**At2g22400, Uncharacterized protein At2g22400 in Arabidopsis thaliana**

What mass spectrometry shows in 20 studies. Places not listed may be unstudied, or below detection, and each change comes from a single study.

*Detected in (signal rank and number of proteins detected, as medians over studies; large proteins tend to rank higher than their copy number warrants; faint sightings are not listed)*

- cell suspension culture | no. 700 of 4800 (1 study)
- cultured cells | no. 850 of 3500 (3 studies, 630 to 2600)
- whole plant | no. 1900 of 4900 (3 studies, 1700 to 5400)
- seedling | no. 2300 of 5000 (7 studies, 590 to 2800)
- root | no. 2800 of 7100 (4 studies, 1400 to 4300)
- rosette | no. 2400 of 4000 (2 studies, 1700 to 3000)

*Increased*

- deg1 mutant vs wild type, normal light, in leaves of 5-week-old Arabidopsis thaliana Col-0 plants: quantified only in deg1 baseline (n=4)

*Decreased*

- light-grown vs dark-grown, in Arabidopsis thaliana cell suspension cultures: 1.5x (n=4)
- nitrogen starvation vs control with nitrogen, in atg5 knockout, in Arabidopsis thaliana plants: 3.9x (n=4)
- nitrogen starvation vs control with nitrogen, in atg7 knockout, in Arabidopsis thaliana plants: 1.5x (n=4)
- nitrogen starvation vs control with nitrogen, in atg8 nine-gene mutant, in Arabidopsis thaliana plants: 1.6x (n=4)